PCDH1 Protocadherin-1, Homo sapiens [Q08174] (entries 1 to 199 of 398)

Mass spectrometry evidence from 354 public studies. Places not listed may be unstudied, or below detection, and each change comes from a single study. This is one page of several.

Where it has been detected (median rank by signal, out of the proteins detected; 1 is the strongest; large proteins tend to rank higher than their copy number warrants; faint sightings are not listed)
- CA1 region of hippocampus	rank 360 of 5300 (1 study)
- motor cortex	rank 370 of 3000 (1 study)
- hippocampal graft (Homo sapiens with Mus musculus)	rank 620 of 7600 (1 study)
- entorhinal cortex	rank 500 of 4800 (1 study)
- perirhinal cortex	rank 560 of 4900 (1 study)
- hippocampus	rank 600 of 4100 (4 studies, 440 to 660)
- iPSC-derived cortical neurons	rank 670 of 4600 (1 study)
- urine	rank 360 of 1300 (10 studies, middle half 300 to 410)
- premotor cortex	rank 640 of 3700 (1 study)
- cerebrospinal fluid	rank 350 of 890 (20 studies, middle half 320 to 410)
- prefrontal cortex	rank 900 of 5100 (2 studies, 790 to 1000)
- mammary xenograft tumor (Homo sapiens with Mus musculus)	rank 1100 of 8100 (1 study)
- cerebral cortex	rank 970 of 5500 (5 studies, 860 to 1400)
- temporal cortex	rank 940 of 4800 (2 studies, 930 to 950)
- endothelial colony forming cells	rank 1300 of 8300 (1 study)
- cardiac endothelial cells	rank 1300 of 8400 (1 study)
- blood outgrowth endothelial cells	rank 1300 of 8300 (1 study)
- pancreatic cancer cell lines	rank 960 of 3500 (1 study)
- metastatic pancreatic ductal adenocarcinoma tumor	rank 1400 of 7000 (1 study)
- umbilical vein endothelial cells	rank 1300 of 6200 (2 studies, 1200 to 1300)
- embryonic stem cells	rank 1600 of 7200 (5 studies, 920 to 4200)
- stem cell-derived cerebral organoids	rank 1400 of 5600 (1 study)
- temporal lobe	rank 1200 of 3800 (1 study)
- intestinal epithelial cell monolayers	rank 1400 of 5500 (1 study)
- aortic endothelial cells	rank 1600 of 6100 (2 studies, 1200 to 2000)
- iPSC-derived cardiomyocyte differentiation culture	rank 1400 of 4400 (1 study)
- jejunal enteroids	rank 1800 of 6700 (1 study)
- HaCaT cells (Homo sapiens with Human alphaherpesvirus 1)	rank 1700 of 5800 (1 study)
- induced pluripotent stem cells	rank 2000 of 7500 (16 studies, middle half 1500 to 2500)
- brain	rank 1500 of 4500 (4 studies, 1400 to 3300)
- lung endothelial cells	rank 2100 of 8500 (1 study)
- amniotic fluid	rank 970 of 1700 (2 studies, 820 to 1100)
- white matter	rank 2000 of 6900 (1 study)
- Calu-3 cells (Homo sapiens with Severe acute respiratory syndrome coronavirus 2)	rank 2100 of 7500 (2 studies, 1800 to 2300)
- cerebellum	rank 1500 of 3700 (4 studies, 1400 to 2200)
- coronary artery endothelial cells	rank 1700 of 4800 (2 studies, 1500 to 1800)
- brain endothelial cells	rank 2300 of 8500 (1 study)
- trophectoderm-like cells	rank 2300 of 8600 (1 study)
- dorsolateral prefrontal cortex	rank 1300 of 2800 (1 study)
- HPAC cells	rank 1900 of 6100 (1 study)
- dentate gyrus	rank 1700 of 4900 (1 study)
- frontal cortex	rank 1600 of 3900 (4 studies, 860 to 1900)
- Hs 766T cells	rank 1200 of 2400 (2 studies, 1100 to 1400)
- liver endothelial cells	rank 2300 of 8400 (1 study)
- colon goblet cells	rank 2100 of 6800 (1 study)
- kidney endothelial cells	rank 2400 of 8500 (1 study)
- endothelial cells	rank 1700 of 4300 (1 study)
- amygdala	rank 1100 of 1700 (1 study)
- SCC61 cells	rank 1500 of 3300 (1 study)
- pancreatic tumor epithelium	rank 1500 of 3200 (1 study)
- meninges	rank 1300 of 2400 (1 study)
- pancreatic neuroendocrine neoplasm	rank 2300 of 7000 (1 study)
- SW1990 cells	rank 2400 of 7000 (1 study)
- HaCaT cells	rank 2500 of 7700 (2 studies, 1800 to 3200)
- middle temporal gyrus	rank 1600 of 3200 (1 study)
- NCI-H1568 cells	rank 2400 of 7200 (1 study)
- tear fluid	rank 1600 of 3000 (3 studies, 1400 to 1700)
- glioblastoma tumor	rank 1600 of 3100 (1 study)
- AsPC-1 cells	rank 2000 of 4600 (2 studies, 1700 to 2300)
- QH cells	rank 1800 of 3500 (1 study)
- transplanted colon organoids	rank 2400 of 6700 (1 study)
- H9 embryonic stem cells	rank 2000 of 4600 (1 study)
- esophagus	rank 2300 of 5800 (3 studies, 2300 to 2400)
- dermal microvascular endothelial cells	rank 2400 of 6500 (1 study)
- parietal cortex	rank 1800 of 3700 (1 study)
- bile duct	rank 2100 of 4600 (1 study)
- glioblastoma	rank 2800 of 8300 (2 studies, 2700 to 2900)
- OE33 cells	rank 2100 of 4600 (2 studies, 1400 to 2700)
- BT-20 cells	rank 2800 of 8100 (1 study)
- dental pulp stem cells	rank 2000 of 4400 (1 study)
- MCF10A cells	rank 2600 of 6800 (4 studies, 1700 to 3500)
- HUVEC	rank 2700 of 7500 (4 studies, 1600 to 3100)
- kidney	rank 2500 of 6400 (1 study)
- iPSC-derived neurons	rank 2700 of 6800 (4 studies, 1100 to 3700)
- Capan-2 cells	rank 1500 of 2200 (1 study)
- RT-112 cells	rank 1600 of 2600 (1 study)
- lung	rank 2200 of 4600 (6 studies, 1500 to 5300)
- placenta	rank 1600 of 2500 (1 study)
- substantia nigra	rank 2400 of 5000 (2 studies, 1300 to 3400)
- EA.hy926 cells	rank 3000 of 7900 (2 studies, 2200 to 3700)
- HT-29 cells	rank 2900 of 7500 (5 studies, 2400 to 4700)
- dermal lymphatic endothelial cells	rank 2300 of 4600 (1 study)
- sensorimotor cortex	rank 1900 of 3200 (1 study)
- induced neurons	rank 2800 of 6800 (4 studies, 1500 to 4200)
- bronchial epithelial cells (Homo sapiens with Severe acute respiratory syndrome coronavirus 2)	rank 2500 of 5400 (1 study)
- brain microvascular endothelial cells	rank 2400 of 4900 (5 studies, 2000 to 4400)
- Panc 10.05 cells	rank 2600 of 5500 (1 study)
- iPSC-derived neural cells	rank 3200 of 8300 (1 study)
- colorectal tumor	rank 3200 of 8000 (2 studies, 3000 to 3300)
- SU.86.86 cells	rank 3200 of 7900 (1 study)
- soleus muscle	rank 2700 of 5800 (1 study)
- MIA PaCa-2 cells	rank 3000 of 6800 (5 studies, 1900 to 5800)
- A375R cells	rank 2700 of 5600 (1 study)
- HPAF-II cells	rank 1900 of 2700 (1 study)
- breast	rank 3100 of 7300 (1 study)
- lung microvascular endothelial cells	rank 2500 of 4600 (1 study)
- occipital cortex	rank 2300 of 3800 (1 study)
- kidney cortex	rank 2900 of 6200 (1 study)
- intestinal organoid monolayers (Homo sapiens with microbial community)	rank 3000 of 6300 (1 study)
- iPS cells	rank 2500 of 4300 (3 studies, 1900 to 4200)
- paraganglioma	rank 2200 of 3500 (1 study)
- urinary bladder	rank 2600 of 4600 (1 study)
- enteroids	rank 3000 of 6300 (1 study)
- iPSC-derived endothelial cells	rank 3200 of 6700 (1 study)
- exocrine pancreas	rank 3200 of 6700 (1 study)
- pheochromocytoma cells	rank 2300 of 3600 (1 study)
- TT cells	rank 3600 of 8100 (1 study)
- pancreatic islets	rank 3000 of 5800 (2 studies, 2900 to 3100)
- colon mucosa	rank 2600 of 4200 (1 study)
- left ventricle	rank 3000 of 5600 (4 studies, 2500 to 3300)
- colon	rank 3000 of 5800 (2 studies, 2000 to 4100)
- choroid plexus organoids	rank 3200 of 6300 (1 study)
- cardiac fibroblasts	rank 2500 of 3900 (1 study)
- occipital artery	rank 2600 of 4200 (1 study)
- placenta barrier model	rank 3400 of 7000 (1 study)
- pancreas	rank 3200 of 6200 (1 study)
- organotypic epidermis	rank 3400 of 6700 (1 study)
- MDA-MB-468 cells	rank 4300 of 11000 (1 study)
- iPSC-derived midbrain progenitor cells	rank 3400 of 6700 (1 study)
- midbrain organoids	rank 2700 of 4400 (2 studies, 1500 to 4000)
- kidney tubulointerstitium	rank 3400 of 6800 (1 study)
- colorectal adenoma	rank 3100 of 5200 (2 studies, 2700 to 3400)
- liver	rank 3200 of 5600 (9 studies, middle half 2800 to 3400)
- skin organoid epidermis	rank 3600 of 7100 (1 study)
- NT2-D1 cells	rank 3000 of 4800 (1 study)
- WM239A cells	rank 3700 of 7200 (1 study)
- colon organoids	rank 3800 of 7500 (1 study)
- jejunal enterocytes	rank 3500 of 6200 (1 study)
- skin	rank 3200 of 5400 (1 study)
- peripheral blood leukemia cells	rank 3300 of 5500 (1 study)
- BE(2)-C cells	rank 3800 of 7400 (1 study)
- pancreatic tumor	rank 4000 of 8200 (2 studies, 3900 to 4100)
- hESC-derived organoids	rank 3800 of 7200 (1 study)
- foreskin fibroblasts	rank 4200 of 9000 (1 study)
- KM12 cells	rank 3700 of 6700 (1 study)
- bronchial epithelial cells (Homo sapiens with Severe acute respiratory syndrome-related coronavirus)	rank 3400 of 5400 (1 study)
- cerebral organoids	rank 3800 of 6800 (4 studies, 2800 to 5300)
- ARPE-19 cells	rank 4200 of 8300 (1 study)
- right atrium	rank 3400 of 5200 (2 studies, 3200 to 3600)
- jejunal mucosa	rank 3800 of 6400 (1 study)
- LNCaP AI cells	rank 3900 of 6700 (1 study)
- blastocyst	rank 3600 of 5800 (1 study)
- CaOV3 cells	rank 3400 of 5000 (1 study)
- synovial membrane	rank 4000 of 7000 (1 study)
- exocrine pancreas parenchyma	rank 3600 of 5900 (1 study)
- embryoid bodies	rank 4100 of 7200 (1 study)
- left atrium	rank 3500 of 5300 (1 study)
- myocardium	rank 3700 of 6000 (1 study)
- A375 cells	rank 4000 of 6800 (3 studies, 2900 to 5300)
- liver spheroids	rank 3800 of 5900 (1 study)
- liver metastasis	rank 4100 of 7000 (1 study)
- gastric cancer cell lines	rank 4300 of 7500 (1 study)
- ovarian tumor	rank 4500 of 8100 (2 studies, 4200 to 4800)
- thoracic aorta	rank 4100 of 6800 (1 study)
- KM12C cells	rank 4100 of 6800 (1 study)
- cancer cell lines	rank 4100 of 6600 (1 study)
- Huh7 cells	rank 4300 of 7200 (1 study)
- liver sinusoidal endothelial cells	rank 4300 of 6800 (1 study)
- medulloblastoma	rank 4700 of 8200 (1 study)
- medulloblastoma tumor	rank 4800 of 8300 (1 study)
- iPSC-derived dopaminergic neurons	rank 4900 of 8800 (1 study)
- induced hepatocytes	rank 4000 of 5900 (1 study)
- LS1034 cells	rank 4800 of 7900 (1 study)
- patient-derived tumoroids	rank 4400 of 6600 (1 study)
- melanoma cells	rank 4700 of 7400 (1 study)
- GP2d cells	rank 4500 of 6700 (1 study)
- HAP1 cells	rank 4700 of 7100 (1 study)
- HCT116 cells	rank 4900 of 7900 (6 studies, 1900 to 7200)
- DLD-1 cells	rank 5400 of 9300 (2 studies, 5100 to 5600)
- breast tumor	rank 4700 of 6700 (1 study)
- SW1463 cells	rank 5300 of 8600 (1 study)
- urothelial cells	rank 5000 of 7500 (1 study)
- LS180 cells	rank 6100 of 11000 (1 study)
- urothelial cells (Homo sapiens with BK polyomavirus)	rank 5100 of 7500 (1 study)
- HT-1080 cells	rank 5600 of 8500 (2 studies)
- KCNR cells	rank 5800 of 8700 (1 study)
- SNU-C5 cells	rank 5500 of 8000 (1 study)
- SNU-C5 cells (Homo sapiens with Escherichia coli)	rank 5900 of 9100 (1 study)
- NCI-H660 cells	rank 6100 of 9500 (1 study)
- SK-MEL-28 cells	rank 7100 of 11000 (1 study)
- iPSC-derived cardiomyocytes	rank 7400 of 11000 (1 study)

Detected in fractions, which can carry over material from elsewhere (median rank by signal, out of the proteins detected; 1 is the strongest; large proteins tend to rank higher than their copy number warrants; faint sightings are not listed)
- HaCaT cells, cell surface	rank 20 of 1100 (1 study)
- MIA PaCa-2 cells, cell surface	rank 54 of 1300 (1 study)
- HF-TERT fibroblasts, cell surface (Homo sapiens with human cytomegalovirus)	rank 67 of 1700 (1 study)
- Capan-2 cells, culture medium	rank 53 of 560 (1 study)
- colorectal cancer organoids, culture medium	rank 190 of 3700 (1 study)
- H1975 cells, culture medium	rank 79 of 640 (1 study)
- BxPC-3 cells, culture medium	rank 200 of 2600 (1 study)
- LS1034 cells, culture medium	rank 310 of 5700 (1 study)
- hippocampus, RIPA buffer extract	rank 270 of 4200 (1 study)
- AsPC-1 cells, culture medium	rank 160 of 1300 (1 study)
- SUIT-2 cells, culture medium	rank 190 of 1900 (1 study)
- pancreatic cancer cell lines, culture medium	rank 250 of 2900 (2 studies, 82 to 420)
- MDA-MB-468 cells, culture medium	rank 230 of 2400 (1 study)
- HCC4006 cells, culture medium	rank 140 of 850 (1 study)
- 1411H cells, culture medium	rank 150 of 990 (1 study)
- fibroblasts, culture medium	rank 190 of 1300 (1 study)
- pancreatic cancer cell lines, cell surface	rank 330 of 3600 (1 study)
- Man-13 embryonic stem cells, culture medium	rank 270 of 2300 (1 study)